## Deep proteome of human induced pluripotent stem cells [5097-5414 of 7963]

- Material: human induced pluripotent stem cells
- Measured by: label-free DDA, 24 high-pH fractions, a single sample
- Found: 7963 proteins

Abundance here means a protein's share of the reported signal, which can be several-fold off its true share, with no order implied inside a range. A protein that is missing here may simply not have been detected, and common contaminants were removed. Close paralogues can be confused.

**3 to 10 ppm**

| Gene | Protein name |
| --- | --- |
| AAGAB | Alpha- and gamma-adaptin-binding protein p34 |
| ABCB6 | ATP-binding cassette sub-family B member 6 |
| ABLIM1 | Actin-binding LIM protein 1 |
| ABT1 | Activator of basal transcription 1 |
| ACAD10 | Acyl-CoA dehydrogenase family member 10 |
| ACP2 | Lysosomal acid phosphatase |
| ADGRG2 | Adhesion G-protein coupled receptor G2 |
| ADRM1 | Proteasomal ubiquitin receptor ADRM1 |
| AFF1 | AF4/FMR2 family member 1 |
| ALG13 | UDP-N-acetylglucosamine transferase subunit ALG13 |
| AMZ2 | Archaemetzincin-2 |
| APOBEC3C | DNA dC->dU-editing enzyme APOBEC-3C |
| ARHGAP26 | Rho GTPase-activating protein 26 |
| ARHGEF11 | Rho guanine nucleotide exchange factor 11 |
| ARK2N | Protein ARK2N |
| ARMCX4 | Armadillo repeat-containing X-linked protein 4 |
| ARNT | Aryl hydrocarbon receptor nuclear translocator |
| ATF7IP | Activating transcription factor 7-interacting protein 1 |
| ATG13 | Autophagy-related protein 13 |
| ATP13A2 | Polyamine-transporting ATPase 13A2 |
| ATPAF2 | ATP synthase mitochondrial F1 complex assembly factor 2 |
| B3GALT6 | Beta-1,3-galactosyltransferase 6 |
| BCOR | BCL-6 corepressor |
| BIRC5 | Baculoviral IAP repeat-containing protein 5 |
| BNIP3 | BCL2/adenovirus E1B 19 kDa protein-interacting protein 3 |
| BRPF1 | Peregrin |
| BTN2A1 | Butyrophilin subfamily 2 member A1 |
| C1orf122 | Uncharacterized protein C1orf122 |
| C1orf52 | UPF0690 protein C1orf52 |
| CAPN6 | Calpain-6 |
| CCDC93 | Coiled-coil domain-containing protein 93 |
| CD99 | CD99 antigen |
| CDC25A | M-phase inducer phosphatase 1 |
| CDC42EP2 | Cdc42 effector protein 2 |
| CDC45 | Cell division control protein 45 homolog |
| CDK16 | Cyclin-dependent kinase 16 |
| CENPM | Centromere protein M |
| CEP128 | Centrosomal protein of 128 kDa |
| CEP192 | Centrosomal protein of 192 kDa |
| CEP290 | Centrosomal protein of 290 kDa |
| CHCHD1 | Small ribosomal subunit protein mS37 |
| CHCHD6 | MICOS complex subunit MIC25 |
| CHEK2 | Serine/threonine-protein kinase Chk2 |
| CHFR | E3 ubiquitin-protein ligase CHFR |
| CHMP6 | Charged multivesicular body protein 6 |
| CLK4 | Dual specificity protein kinase CLK4 |
| CLN5 | Bis(monoacylglycero)phosphate synthase CLN5 |
| CNOT4 | CCR4-NOT transcription complex subunit 4 |
| COTL1 | Coactosin-like protein |
| COX18 | Cytochrome c oxidase assembly protein COX18, mitochondrial |
| CPT1C | Palmitoyl thioesterase CPT1C |
| CSNK1D | Casein kinase I isoform delta |
| DALRD3 | DALR anticodon-binding domain-containing protein 3 |
| DBF4 | Protein DBF4 homolog A |
| DCP1B | mRNA-decapping enzyme 1B |
| DCTN4 | Dynactin subunit 4 |
| DENR | Density-regulated protein |
| DEPDC1B | DEP domain-containing protein 1B |
| DESI2 | Deubiquitinase DESI2 |
| DGCR2 | Integral membrane protein DGCR2/IDD |
| DHRS7B | Dehydrogenase/reductase SDR family member 7B |
| DMD | Dystrophin |
| DMXL2 | DmX-like protein 2 |
| DNAJC1 | DnaJ homolog subfamily C member 1 |
| DPH7 | Diphthine methyltransferase |
| DPP7 | Dipeptidyl peptidase 2 |
| DPP8 | Dipeptidyl peptidase 8 |
| DRAP1 | Dr1-associated corepressor |
| DSC2 | Desmocollin-2 |
| DSE | Dermatan-sulfate epimerase |
| DYNC2LI1 | Cytoplasmic dynein 2 light intermediate chain 1 |
| ECHDC3 | Enoyl-CoA hydratase domain-containing protein 3, mitochondrial |
| ECSIT | Evolutionarily conserved signaling intermediate in Toll pathway, mitochondrial |
| EEPD1 | Endonuclease/exonuclease/phosphatase family domain-containing protein 1 |
| EIPR1 | EARP and GARP complex-interacting protein 1 |
| ELL | RNA polymerase II elongation factor ELL |
| ELMO2 | Engulfment and cell motility protein 2 |
| ELMO3 | Engulfment and cell motility protein 3 |
| ELP4 | Elongator complex protein 4 |
| ENO3 | Beta-enolase |
| FAM114A1 | Protein NOXP20 |
| FAM120B | Constitutive coactivator of peroxisome proliferator-activated receptor gamma |
| FAM136A | Protein FAM136A |
| FAN1 | Fanconi-associated nuclease 1 |
| FBLN1 | Fibulin-1 |
| FBXO11 | F-box only protein 11 |
| FCHO2 | F-BAR domain only protein 2 |
| FGFR1OP2 | FGFR1 oncogene partner 2 |
| FIRRM | FIGNL1-interacting regulator of recombination and mitosis |
| FOXN3/FOXN2 | Forkhead box protein N3 |
| FOXO1 | Forkhead box protein O1 |
| FXN | Frataxin, mitochondrial |
| GAL | Galanin peptides |
| GATAD1 | GATA zinc finger domain-containing protein 1 |
| GBA1 | Lysosomal acid glucosylceramidase |
| GDAP2 | Ganglioside-induced differentiation-associated protein 2 |
| GLMP | Glycosylated lysosomal membrane protein |
| GNB1L | Guanine nucleotide-binding protein subunit beta-like protein 1 |
| GOLGA1 | Golgin subfamily A member 1 |
| GOSR2 | Golgi SNAP receptor complex member 2 |
| GPC1 | Glypican-1 |
| GTF2IRD1 | General transcription factor II-I repeat domain-containing protein 1 |
| GZF1 | GDNF-inducible zinc finger protein 1 |
| H1-0 | Histone H1.0 |
| HAUS4 | HAUS augmin-like complex subunit 4 |
| HDAC6 | Protein deacetylase HDAC6 |
| HEATR6 | HEAT repeat-containing protein 6 |
| HIGD1A | HIG1 domain family member 1A, mitochondrial |
| HIRIP3 | HIRA-interacting protein 3 |
| HMCES | Abasic site processing protein HMCES |
| HMGXB4 | HMG domain-containing protein 4 |
| IFT140 | Intraflagellar transport protein 140 homolog |
| IGF1R | Insulin-like growth factor 1 receptor |
| IGFBP4 | Insulin-like growth factor-binding protein 4 |
| IGSF3 | Immunoglobulin superfamily member 3 |
| ING1 | Inhibitor of growth protein 1 |
| INO80 | Chromatin-remodeling ATPase INO80 |
| INPP5B | Type II inositol 1,4,5-trisphosphate 5-phosphatase |
| INPP5F | Phosphatidylinositide phosphatase SAC2 |
| INSR | Insulin receptor |
| INTS6L | Integrator complex subunit 6-like |
| ITSN2 | Intersectin-2 |
| JADE3 | Protein Jade-3 |
| KDM4A | Lysine-specific demethylase 4A |
| KDM4B | Lysine-specific demethylase 4B |
| KDM6A | Lysine-specific demethylase 6A |
| KHDRBS3 | KH domain-containing, RNA-binding, signal transduction-associated protein 3 |
| KIF18B | Kinesin-like protein KIF18B |
| KIF7 | Kinesin-like protein KIF7 |
| KLF16 | Krueppel-like factor 16 |
| KLHL11 | Kelch-like protein 11 |
| KMT2C | Histone-lysine N-methyltransferase 2C |
| KPNA6 | Importin subunit alpha-7 |
| KYAT1 | Kynurenine--oxoglutarate transaminase 1 |
| L3MBTL2 | Lethal(3)malignant brain tumor-like protein 2 |
| LARP4B | La-related protein 4B |
| LEFTY2 | Left-right determination factor 2 |
| LETMD1 | LETM1 domain-containing protein 1 |
| LHPP | Phospholysine phosphohistidine inorganic pyrophosphate phosphatase |
| LIG4 | DNA ligase 4 |
| LONP2 | Lon protease homolog 2, peroxisomal |
| LRRC8D | Volume-regulated anion channel subunit LRRC8D |
| LRRN1 | Leucine-rich repeat neuronal protein 1 |
| MACROD1 | ADP-ribose glycohydrolase MACROD1 |
| MAIP1 | m-AAA protease-interacting protein 1, mitochondrial |
| MAPKAPK2 | MAP kinase-activated protein kinase 2 |
| MAPKAPK5 | MAP kinase-activated protein kinase 5 |
| MARCHF5 | E3 ubiquitin-protein ligase MARCHF5 |
| MAST3 | Microtubule-associated serine/threonine-protein kinase 3 |
| MCRS1 | Microspherule protein 1 |
| MEN1 | Menin |
| MGAT4B | Alpha-1,3-mannosyl-glycoprotein 4-beta-N-acetylglucosaminyltransferase B |
| MGMT | Methylated-DNA--protein-cysteine methyltransferase |
| MGST3 | Glutathione S-transferase 3, mitochondrial |
| MINDY3 | Ubiquitin carboxyl-terminal hydrolase MINDY-3 |
| MOCS1 | Molybdenum cofactor biosynthesis protein 1 |
| MRPS18C | Small ribosomal subunit protein bS18m |
| MRS2 | Magnesium transporter MRS2 homolog, mitochondrial |
| MRTFA | Myocardin-related transcription factor A |
| MT-ND5 | NADH-ubiquinone oxidoreductase chain 5 |
| MTCL2 | Microtubule cross-linking factor 2 |
| MTFR2 | Mitochondrial fission regulator 2 |
| MTNAP1 | Mitochondrial nucleoid-associated protein 1 |
| MYO9A | Unconventional myosin-IXa |
| NAGA | Alpha-N-acetylgalactosaminidase |
| NAXD | ATP-dependent (S)-NAD(P)H-hydrate dehydratase |
| NCBP2 | Nuclear cap-binding protein subunit 2 |
| NDE1 | Nuclear distribution protein nudE homolog 1 |
| NDUFB5 | NADH dehydrogenase [ubiquinone] 1 beta subcomplex subunit 5, mitochondrial |
| NDUFB7 | NADH dehydrogenase [ubiquinone] 1 beta subcomplex subunit 7 |
| NEK3 | Serine/threonine-protein kinase Nek3 |
| NEXN | Nexilin |
| NIPSNAP3A | Protein NipSnap homolog 3A |
| NRM | Nurim |
| NSD3 | Histone-lysine N-methyltransferase NSD3 |
| NSMCE2 | E3 SUMO-protein ligase NSE2 |
| NUDT12 | NAD-capped RNA hydrolase NUDT12 |
| OGDHL | 2-oxoglutarate dehydrogenase-like, mitochondrial |
| OSBPL3 | Oxysterol-binding protein-related protein 3 |
| PAAT | ATPase PAAT |
| PAFAH2 | Platelet-activating factor acetylhydrolase 2, cytoplasmic |
| PCGF3 | Polycomb group RING finger protein 3 |
| PCYT1B | Choline-phosphate cytidylyltransferase B |
| PDCD2L | Programmed cell death protein 2-like |
| PDCL | Phosducin-like protein |
| PDP2 | [Pyruvate dehydrogenase [acetyl-transferring]]-phosphatase 2, mitochondrial |
| PDZD8 | PDZ domain-containing protein 8 |
| PHF12 | PHD finger protein 12 |
| PHF14 | PHD finger protein 14 |
| PHLDB1 | Pleckstrin homology-like domain family B member 1 |
| PI4K2B | Phosphatidylinositol 4-kinase type 2-beta |
| PIBF1 | Progesterone-induced-blocking factor 1 |
| PIF1 | ATP-dependent DNA helicase PIF1 |
| PIGG | GPI ethanolamine phosphate transferase 2, catalytic subunit |
| PIP4K2A | Phosphatidylinositol 5-phosphate 4-kinase type-2 alpha |
| PIP4P1 | Type 1 phosphatidylinositol 4,5-bisphosphate 4-phosphatase |
| PKP3 | Plakophilin-3 |
| PLCG2 | 1-phosphatidylinositol 4,5-bisphosphate phosphodiesterase gamma-2 |
| PLEKHA7 | Pleckstrin homology domain-containing family A member 7 |
| PLEKHG4B | Pleckstrin homology domain-containing family G member 4B |
| POC5 | Centrosomal protein POC5 |
| PODXL2 | Podocalyxin-like protein 2 |
| POLM | DNA-directed DNA/RNA polymerase mu |
| POLR3D | DNA-directed RNA polymerase III subunit RPC4 |
| POLR3E | DNA-directed RNA polymerase III subunit RPC5 |
| POU3F1/POU3F2/POU3F3 | POU domain, class 3, transcription factor 1 |
| PPP1R13L | RelA-associated inhibitor |
| PPP3CB | Serine/threonine-protein phosphatase 2B catalytic subunit beta isoform |
| PPP6R2 | Serine/threonine-protein phosphatase 6 regulatory subunit 2 |
| PRDM9/PRDM7/ZNF214 | Histone-lysine N-methyltransferase PRDM9 |
| PREX2 | Phosphatidylinositol 3,4,5-trisphosphate-dependent Rac exchanger 2 protein |
| PRKCZ | Protein kinase C zeta type |
| PRUNE2 | Protein prune homolog 2 |
| PSEN1 | Presenilin-1 |
| PTPRK | Receptor-type tyrosine-protein phosphatase kappa |
| QSOX1 | Sulfhydryl oxidase 1 |
| RAB31 | Ras-related protein Rab-31 |
| RAB39A | Ras-related protein Rab-39A |
| RAB5A | Ras-related protein Rab-5A |
| RAB5C | Ras-related protein Rab-5C |
| RABGAP1L | Rab GTPase-activating protein 1-like |
| RAD54L | DNA repair and recombination protein RAD54-like |
| RANBP10 | Ran-binding protein 10 |
| RBAK | RB-associated KRAB zinc finger protein |
| RBBP5 | Retinoblastoma-binding protein 5 |
| RFNG | Beta-1,3-N-acetylglucosaminyltransferase radical fringe |
| RFX3 | Transcription factor RFX3 |
| RIC1 | Guanine nucleotide exchange factor subunit RIC1 |
| RIDA | 2-iminobutanoate/2-iminopropanoate deaminase |
| RLF | Zinc finger protein Rlf |
| RMND1 | Required for meiotic nuclear division protein 1 homolog |
| RNF10 | E3 ubiquitin-protein ligase RNF10 |
| RNF123 | E3 ubiquitin-protein ligase RNF123 |
| RPP25 | Ribonuclease P protein subunit p25 |
| RPUSD3 | Mitochondrial mRNA pseudouridine synthase RPUSD3 |
| RSAD1 | Radical S-adenosyl methionine domain-containing protein 1, mitochondrial |
| RTEL1 | Regulator of telomere elongation helicase 1 |
| RXRA | Retinoic acid receptor RXR-alpha |
| SAV1 | Protein salvador homolog 1 |
| SCNM1 | Sodium channel modifier 1 |
| SFMBT1 | Scm-like with four MBT domains protein 1 |
| SH3BP4 | SH3 domain-binding protein 4 |
| SHARPIN | Sharpin |
| SLC7A2 | Cationic amino acid transporter 2 |
| SLF2 | SMC5-SMC6 complex localization factor protein 2 |
| SLFN13/SLFN11 | Schlafen family member 13 |
| SMG5 | Nonsense-mediated mRNA decay factor SMG5 |
| SMG9 | Nonsense-mediated mRNA decay factor SMG9 |
| SMPD2 | Sphingomyelin phosphodiesterase 2 |
| SNAP47 | Synaptosomal-associated protein 47 |
| SNX24 | Sorting nexin-24 |
| SNX4 | Sorting nexin-4 |
| SOAT1 | Sterol O-acyltransferase 1 |
| SOD3 | Extracellular superoxide dismutase [Cu-Zn] |
| SOS1 | Son of sevenless homolog 1 |
| SOX13 | Transcription factor SOX-13 |
| SPIRE1 | Protein spire homolog 1 |
| SPRY4 | Protein sprouty homolog 4 |
| SRC | Proto-oncogene tyrosine-protein kinase Src |
| ST14 | Suppressor of tumorigenicity 14 protein |
| ST7 | Suppressor of tumorigenicity 7 protein |
| STAU2 | Double-stranded RNA-binding protein Staufen homolog 2 |
| STRADA | STE20-related kinase adapter protein alpha |
| STX1B | Syntaxin-1B |
| STX8 | Syntaxin-8 |
| SUFU | Suppressor of fused homolog |
| SURF6 | Surfeit locus protein 6 |
| SYNJ2 | Synaptojanin-2 |
| TADA3 | Transcriptional adapter 3 |
| TBK1 | Serine/threonine-protein kinase TBK1 |
| TINF2 | TERF1-interacting nuclear factor 2 |
| TIPIN | TIMELESS-interacting protein |
| TM2D3 | TM2 domain-containing protein 3 |
| TMEM160 | Transmembrane protein 160 |
| TMEM39A | Transmembrane protein 39A |
| TNFAIP8 | Tumor necrosis factor alpha-induced protein 8 |
| TNFRSF8 | Tumor necrosis factor receptor superfamily member 8 |
| TNK1 | Non-receptor tyrosine-protein kinase TNK1 |
| TPRKB | EKC/KEOPS complex subunit TPRKB |
| TRDMT1 | tRNA (cytosine(38)-C(5))-methyltransferase |
| TRIAP1 | TP53-regulated inhibitor of apoptosis 1 |
| TRIM39 | E3 ubiquitin-protein ligase TRIM39 |
| TRMT13 | tRNA:m(4)X modification enzyme TRM13 homolog |
| TTF1 | Transcription termination factor 1 |
| TTLL4 | Tubulin monoglutamylase TTLL4 |
| UBE2E3/UBE2E1 | Ubiquitin-conjugating enzyme E2 E3 |
| UBE2T | Ubiquitin-conjugating enzyme E2 T |
| UBFD1 | Ubiquitin domain-containing protein UBFD1 |
| USP54 | Ubiquitin carboxyl-terminal hydrolase 54 |
| VAMP7 | Vesicle-associated membrane protein 7 |
| VMP1 | Vacuole membrane protein 1 |
| VTI1A | Vesicle transport through interaction with t-SNAREs homolog 1A |
| WBP2 | WW domain-binding protein 2 |
| WDR20 | WD repeat-containing protein 20 |
| WDR54 | WD repeat-containing protein 54 |
| WDR81 | WD repeat-containing protein 81 |
| WWC2 | Protein WWC2 |
| YIF1B | Protein YIF1B |
| YPEL5 | Protein yippee-like 5 |
| ZBTB21 | Zinc finger and BTB domain-containing protein 21 |
| ZBTB39 | Zinc finger and BTB domain-containing protein 39 |
| ZCCHC9 | Zinc finger CCHC domain-containing protein 9 |
| ZFP82 | Zinc finger protein 82 homolog |
| ZNF134 | Zinc finger protein 134 |
| ZNF185 | Zinc finger protein 185 |
| ZNF239 | Zinc finger protein 239 |
| ZNF316 | Zinc finger protein 316 |
| ZNF507 | Zinc finger protein 507 |
| ZNF526 | Zinc finger protein 526 |
| ZNF566 | Zinc finger protein 566 |
| ZNF608 | Zinc finger protein 608 |
| ZNF708 | Zinc finger protein 708 |
| ZNF784 | Zinc finger protein 784 |
| ZNF830 | Zinc finger protein 830 |
| ZNHIT6 | Box C/D snoRNA protein 1 |
| ZSCAN18 | Zinc finger and SCAN domain-containing protein 18 |
| ZSCAN2 | Zinc finger and SCAN domain-containing protein 2 |
| ZSWIM8 | Zinc finger SWIM domain-containing protein 8 |